## PF3D7_0509300 (Uncharacterized protein) in Plasmodium falciparum

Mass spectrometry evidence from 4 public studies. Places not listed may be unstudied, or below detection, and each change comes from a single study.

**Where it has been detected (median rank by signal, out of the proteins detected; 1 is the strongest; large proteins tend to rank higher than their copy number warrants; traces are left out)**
stage V gametocytes | #1500 of 2300 (1 study)
cultured cells | #2400 of 3800 (2 studies, 2300 to 2400)
asexual blood stage (Plasmodium falciparum with Homo sapiens) | #3500 of 5900 (1 study)
gametocytes | #3100 of 4700 (1 study)

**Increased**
DPL deletion vs wild type, day 9 [Plasmodium falciparum IGP2 gametocytes in cultured human red blood cells]: 1.6× (n=4)